Psd3 – PH and SEC7 domain-containing protein 3 in Mus musculus

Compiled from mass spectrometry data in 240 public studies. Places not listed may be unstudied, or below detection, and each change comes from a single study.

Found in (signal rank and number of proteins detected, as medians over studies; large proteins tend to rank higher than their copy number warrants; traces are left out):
• cultured hippocampal neurons; no. 64 of 4400 (1 study)
• prefrontal cortex; no. 190 of 5600 (4 studies, 160 to 2900)
• motor cortex; no. 170 of 2100 (1 study)
• forebrain excitatory neurons; no. 290 of 4700 (1 study)
• frontal cortex; no. 340 of 5400 (2 studies, 270 to 400)
• hippocampus; no. 400 of 4100 (45 studies, middle half 280 to 660)
• Purkinje cells; no. 330 of 2600 (1 study)
• cerebral cortex; no. 440 of 4500 (15 studies, middle half 250 to 670)
• hippocampal CA pyramidal cell layer; no. 420 of 3800 (1 study)
• primary neurons; no. 500 of 5000 (2 studies, 390 to 600)
• medial prefrontal cortex; no. 360 of 2400 (1 study)
• thalamus; no. 600 of 5200 (2 studies, 440 to 750)
• brain; no. 600 of 4700 (44 studies, middle half 380 to 980)
• hippocampal neurons; no. 770 of 7300 (2 studies, 680 to 860)
• cortex; no. 530 of 3400 (4 studies, 380 to 680)
• striatum; no. 660 of 4700 (11 studies, middle half 430 to 860)
• cerebellum; no. 590 of 3500 (12 studies, middle half 440 to 820)
• olfactory bulb; no. 620 of 3600 (3 studies, 620 to 1100)
• mixed forebrain culture; no. 630 of 3300 (1 study)
• cortical neurons; no. 850 of 4900 (7 studies, 330 to 1700)
• corpus callosum; no. 950 of 5100 (2 studies, 800 to 1100)
• nucleus accumbens; no. 630 of 1900 (3 studies, 410 to 1100)
• cortical GFP-negative cells; no. 1000 of 4700 (1 study)
• caudate putamen; no. 560 of 1500 (1 study)
• dentate gyrus granule cell layer; no. 930 of 3700 (1 study)
• dentate gyrus; no. 990 of 3800 (2 studies, 480 to 1500)
• ventral tegmental area; no. 940 of 3200 (1 study)
• cortico-hippocampal neurons; no. 1100 of 3800 (1 study)
• ventral mesencephalon; no. 700 of 1500 (1 study)
• medial forebrain bundle; no. 730 of 1500 (1 study)
• forebrain; no. 1300 of 4700 (2 studies, 340 to 2300)
• hypothalamus; no. 1200 of 3900 (9 studies, middle half 1000 to 1300)
• hippocampal slice culture; no. 930 of 1700 (1 study)
• brainstem; no. 1600 of 5000 (2 studies, 1000 to 2200)
• cortical neurons (Mus musculus with West Nile virus); no. 1700 of 4800 (1 study)
• podocytes; no. 2500 of 7400 (1 study)
• neural retina; no. 2600 of 6200 (2 studies, 2500 to 2800)
• circle of Willis; no. 2100 of 4000 (1 study)
• glomeruli; no. 3300 of 9700 (1 study)
• hippocampal graft (Homo sapiens with Mus musculus); no. 3000 of 7600 (1 study)
• retina; no. 2400 of 4800 (7 studies, 1700 to 3600)
• kidney; no. 3500 of 9400 (2 studies, 1800 to 5200)
• right atrium; no. 2700 of 5500 (1 study)
• hepatocytes; no. 3100 of 7100 (2 studies, 2400 to 3800)
• spinal cord; no. 2100 of 3300 (3 studies, 1200 to 2900)
• inhibitory forebrain neurons; no. 2300 of 3800 (1 study)
• liver; no. 3300 of 6600 (15 studies, middle half 2700 to 4000)
• kidney glomerulus; no. 4000 of 8800 (1 study)
• mIMCD3 cells; no. 3200 of 5400 (1 study)
• left atrium; no. 3200 of 5500 (1 study)
• quadriceps muscle; no. 2800 of 4000 (1 study)
• spleen; no. 4300 of 8300 (2 studies, 4100 to 4400)
• astrocytes; no. 3700 of 6200 (1 study)
• dorsal root ganglion; no. 4700 of 7900 (3 studies, 2900 to 5700)
• colon epithelial cells; no. 4900 of 7700 (1 study)
• pancreatic cancer cells; no. 4900 of 7100 (1 study)
• bone marrow-derived macrophages; no. 5300 of 8000 (2 studies, 5000 to 5500)
• lung; no. 5900 of 9700 (1 study)
• posterior presomitic mesoderm; no. 5400 of 7800 (1 study)
• testis; no. 6100 of 9500 (2 studies, 5100 to 7200)

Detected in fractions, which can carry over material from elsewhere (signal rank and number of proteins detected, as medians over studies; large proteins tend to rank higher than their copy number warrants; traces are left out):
• brain, myelin; no. 100 of 1300 (2 studies, 33 to 170)
• cerebral cortex, cytosol; no. 330 of 8200 (1 study)
• forebrain, integral membranes; no. 170 of 1900 (1 study)
• hippocampus, autophagic vesicles; no. 180 of 1800 (1 study)
• hippocampus, cytosol; no. 400 of 7800 (1 study)
• brain, synaptoneurosomes; no. 320 of 4300 (1 study)
• cerebral cortex, synaptosomes; no. 420 of 6400 (2 studies, 380 to 470)
• brain, membranes; no. 330 of 3900 (3 studies, 290 to 820)
• cerebral cortex, synaptoneurosomes; no. 400 of 5500 (2 studies, 310 to 480)
• brain and spinal cord, myelin; no. 420 of 4400 (1 study)
• forebrain excitatory neurons, nucleus; no. 300 of 2100 (1 study)
• brain, pericentric heterochromatin; no. 340 of 2800 (1 study)
• brain, synaptic vesicles; no. 360 of 3100 (1 study)
• hippocampus, synaptosomes; no. 520 of 4800 (5 studies, 290 to 710)
• cortical neurons, membranes; no. 370 of 2100 (1 study)
• hippocampus, FACS-sorted mossy fiber synaptosomes; no. 460 of 2400 (1 study)
• synaptosomes; no. 520 of 3000 (1 study)
• brain, extracellular vesicles; no. 370 of 1500 (2 studies, 200 to 540)
• cerebral cortex, synaptic fraction; no. 480 of 1700 (1 study)
• hippocampus, synaptic membranes; no. 650 of 2900 (1 study)
• cerebellum, synaptic membranes; no. 700 of 3000 (1 study)
• brain, mitochondria; no. 680 of 2700 (2 studies, 680 to 690)
• striatum, synaptic membranes; no. 800 of 3000 (1 study)
• spinal cord, insoluble fraction; no. 920 of 3800 (1 study)
• prefrontal cortex, synaptic membranes; no. 850 of 3100 (1 study)
• striatum, synaptosomes; no. 1400 of 7800 (1 study)
• inferior colliculus, synaptosome-enriched P2 fraction; no. 1100 of 4700 (1 study)
• cortical neuron soma, soma; no. 1600 of 5800 (1 study)

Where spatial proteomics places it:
• plasma membrane; cortical neurons

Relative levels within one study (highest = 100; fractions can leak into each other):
• right atrium 100, left atrium 72, right ventricle 24, left ventricle 10
• brain 100, liver 20, kidney 14
• brain 100, liver 23, kidney 17
• brain 100, stomach 29
• dorsal spinal cord 100, dorsal root ganglion 33, sciatic nerve 20
• hippocampus 100, frontal cortex 90, cerebellum 60, olfactory bulb 54, down to tectum 26

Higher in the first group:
• Compound 27 Elovl1 inhibitor (5 days) vs vehicle [cytoplasmic fraction of bone marrow cells from INR leukemic mice co-cultured with bone marrow endothelial cells]: 1.6x (n=3)
• Compound 27 Elovl1 inhibitor (7 days) vs vehicle [membrane fraction of bone marrow cells from INR leukemic mice co-cultured with bone marrow endothelial cells]: 2.5x (n=3)
• 4 weeks vs 1 week of age [brain of C57BL/6J mice]: 2x (n=9)
• 24 h starvation vs untreated [cultured Kras-driven mouse cancer cells (PMXS vector control line)]: 1.4x (n=3)
• Ndufs4 knockout vs non-targeting control [allograft tumors of mouse melanoma cells grown in C57BL/6 mice]: 1.4x (n=4)
• P0 vs E17 [neocortex lysate of CD-1 mice]: 2.3x (n=3)
• round spermatids vs late diplotene spermatocytes [sorted male germ cells from mouse testis]: 3.2x (n=3)
• early diplotene vs late pachytene spermatocytes [sorted male germ cells from mouse testis]: 1.8x (n=3)

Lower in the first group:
• insulin glargine vs vehicle, in Atm knockout [cerebellum of adult mice]: 1.5x (n=3)
• wild-type C. rodentium-attached cells (6 dpi) vs uninfected [EpCAM+ colonic epithelial cells sorted from distal colon of C57BL/6 mice]: 1.5x (n=3)
• CRM12 C. rodentium-attached cells (6 dpi) vs uninfected [EpCAM+ colonic epithelial cells sorted from distal colon of C57BL/6 mice]: 1.3x (n=3)
• 24 h 2D culture of primary hepatocytes vs whole liver [primary hepatocytes isolated from liver of adult male C57BL/6NTac mice and 2D-cultured vs liver of adult male C57BL/6NTac mice]: 14x (n=8)
• Mfn2 knockout vs control, at 8 weeks [YFP-high sorted Purkinje neurons of mice]: 1.8x (n=3)

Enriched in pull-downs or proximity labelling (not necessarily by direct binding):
• anti-RBM5 mouse antibody pull-down vs no-antibody control, R6/2 model [brain tissue of wild-type and R6/2 Huntington's disease model mice, co-immunoprecipitation]: quantified only in HD RBM5 mouse Ab (n=4)
• TH-Cre;Rosa26-TurboID biotinylated-protein pull-down vs wild-type without TurboID [streptavidin pull-downs from brainstem of adult mice]: 2.3x (n=3)
• APEX2-CDK3 proximity labeling vs control AAV [biotin-phenol proximity-labeled streptavidin pull-downs from AAV-infected primary mouse cortical neurons]: 3.2x (n=3)

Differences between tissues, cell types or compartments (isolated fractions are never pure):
• brain capillary fraction vs whole brain lysate [Mus musculus]: 2.5x lower (n=4)
• isolated brain endothelial cells vs full brain tissue [Mus musculus]: 190x lower (n=4)
• cerebellum vs frontal cortex [Mus musculus]: 1.5x lower (n=8)
• dentate gyrus granule cells vs CA pyramidal cells [Mus musculus]: 2.3x lower (n=2)
• dorsal spinal cord vs dorsal root ganglia [Mus musculus]: 3.1x higher (n=6)
• heart vs skeletal muscle [Mus musculus]: 2.5x higher (n=4)
• kidney vs brain [Mus musculus]: 7x lower (n=2)
• kidney vs brain [Mus musculus]: 6x lower (n=2)
• left atrium vs left ventricle [heart tissue of mice]: 7.3x higher (n=3)
• liver vs brain [Mus musculus]: 5x lower (n=2)
• liver vs brain [Mus musculus]: 4.4x lower (n=2)
• right atrium vs right ventricle [heart tissue of mice]: 4.2x higher (n=3)
• telencephalon vs cerebellum [Mus musculus]: 1.5x higher (n=4)

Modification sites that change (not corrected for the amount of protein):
• S1000 phosphorylation (Q2PFD7): TrkC D240A;D242A knock-in vs wild type [cortex of 4-6 week-old mice]: 1.6x lower (n=4)
• S1000 phosphorylation (Q2PFD7): TrkC D240A;D242A knock-in vs wild type [hippocampus of 4-week-old mice]: 1.3x lower (n=4)
• S1000+S1009 phosphorylation (Q2PFD7): TrkC D240A;D242A knock-in vs wild type [cortex of 4-6 week-old mice]: 1.3x lower (n=4)
• S1001 phosphorylation (Q2PFD7): P301S (PS19) tauopathy model vs wild type [brain (anterior left hemisphere) of mice]: 1.7x lower (n=4)
• S1009 phosphorylation (Q2PFD7): dexamethasone vs untreated, both unstimulated [mouse 3T3-L1 adipocytes differentiated in culture]: 5.1x lower (n=4)
• S1009 phosphorylation (Q2PFD7): long-acting glucagon analogue vs vehicle, chow diet [liver of mice]: 2.5x lower (n=4)
• S1009 phosphorylation (Q2PFD7): day 3 vs day 1 after plating, Erk1 R84H [mouse NIH3T3 cell clones stably expressing human Erk1]: 2.5x lower (n=3)
• S1009 phosphorylation (Q2PFD7): Fgfr2 lacking exon 18 overexpression vs GFP [mouse NMuMG mammary epithelial cells stably expressing the indicated construct]: 1.9x higher (n=4)
• S1020 phosphorylation (Q2PFD7): pilocarpine-induced status epilepticus vs mock treatment, both 4 h after, diazepam given to both [hippocampus of adult male C57BL/6N mice]: 1.4x lower (n=4)
• S281 phosphorylation (Q2PFD7): TrkC D240A;D242A knock-in vs wild type [hippocampus of 4-week-old mice]: 1.4x higher (n=4)
• S316 phosphorylation (Q2PFD7): TrkC D240A;D242A knock-in vs wild type [hippocampus of 4-week-old mice]: 1.4x higher (n=4)
• S383 phosphorylation (Q2PFD7): HBSS starvation (1 h) vs fed DMEM, in ULK1-re-expressing cells [ULK1/ULK2 double knockout mouse embryonic fibroblasts]: 2.2x higher (n=5)
• S383 phosphorylation (Q2PFD7): high KCl (56 mM, 5 min) vs low KCl (5.6 mM, 5 min) [cultured hippocampal neurons from mouse embryos (DIV21)]: 1.8x lower (n=4)
• S759 phosphorylation (Q2PFD7): TrkC D240A;D242A knock-in vs wild type [cortex of 4-6 week-old mice]: 1.5x higher (n=4)
• S825 phosphorylation (Q2PFD7): pilocarpine-induced status epilepticus vs mock treatment, both 24 h after, diazepam given to both [hippocampus of adult male C57BL/6N mice]: 1.9x higher (n=4)
• S83 phosphorylation (Q2PFD7): pilocarpine-induced status epilepticus vs mock treatment, both 4 h after, diazepam given to both [hippocampus of adult male C57BL/6N mice]: 1.4x higher (n=4)
• T1012 phosphorylation (Q2PFD7): dexamethasone vs untreated, both unstimulated [mouse 3T3-L1 adipocytes differentiated in culture]: 6.6x lower (n=4)
• T1029 phosphorylation (Q2PFD7): high KCl (56 mM, 5 min) vs low KCl (5.6 mM, 5 min) [cultured hippocampal neurons from mouse embryos (DIV21)]: 2x lower (n=4)
• Y229 phosphotyrosine (Q2PFD7): Fgfr2 lacking exon 18 vs full-length Fgfr2 [mouse NMuMG mammary epithelial cells stably expressing the indicated construct]: 2.3x higher (n=3)
• Y582 phosphotyrosine (Q2PFD7): Fgfr2 lacking exon 18 vs full-length Fgfr2 [mouse NMuMG mammary epithelial cells stably expressing the indicated construct]: 1.6x higher (n=3)